Arabidopsis thaliana Protein SPIRAL1-like 3 (SP1L3)

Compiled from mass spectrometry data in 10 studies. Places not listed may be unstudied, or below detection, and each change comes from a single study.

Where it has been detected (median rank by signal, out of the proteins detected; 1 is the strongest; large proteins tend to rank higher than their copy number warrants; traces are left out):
- whole plant	rank 1700 of 7300 (2 studies, 1200 to 2200)
- cell suspension culture	rank 2300 of 4800 (1 study)
- seedling	rank 2600 of 5100 (4 studies, 1700 to 3500)

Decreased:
- pNHP1 line vs wild type — leaves of 28-day-old Arabidopsis thaliana plants — quantified only in Wild type (n=3)
- carbon starvation vs control with carbon — Arabidopsis thaliana Col-0 plants — 2.3-fold (n=4)
- nitrogen starvation vs control with nitrogen — Arabidopsis thaliana Col-0 plants — 2.8-fold (n=4)
- carbon starvation vs control with carbon, in atg5 knockout — Arabidopsis thaliana plants — 5.7-fold (n=4)
- nitrogen starvation vs control with nitrogen, in atg5 knockout — Arabidopsis thaliana plants — quantified only in atg5 control (n=4); this study has 4 more such comparisons

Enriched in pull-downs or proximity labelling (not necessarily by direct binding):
- SPL-GFP anti-GFP pull-down vs input — anti-GFP pull-downs from nuclear extracts of induced inflorescences of Arabidopsis thaliana pSPL:SPL-GFP pAP1:AP1-GR ap1 cal plants at 9 days after induction vs nuclear extracts of induced inflorescences of Arabidopsis thaliana pSPL:SPL-GFP pAP1:AP1-GR ap1 cal plants at 9 days after induction — quantified only in SPL-GFP IP (n=4)